(thale cress) hypothetical protein (At1g21370) in Arabidopsis thaliana

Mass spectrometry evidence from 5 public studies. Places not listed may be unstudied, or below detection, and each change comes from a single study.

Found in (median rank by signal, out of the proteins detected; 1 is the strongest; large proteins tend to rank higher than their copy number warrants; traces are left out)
- root  no. 3400 of 6600 (3 studies, 2000 to 4200)

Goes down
- imbibed (48 h) vs after-ripened seeds, monosomal fraction, in seeds of Arabidopsis thaliana accession Cvi-0: 3.1-fold (n=3)

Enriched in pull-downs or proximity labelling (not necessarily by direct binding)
- CASP1-TurboID vs plasma membrane TurboID (SYP122), in streptavidin pull-downs from roots of Arabidopsis thaliana seedlings fed biotin: 15-fold (n=3)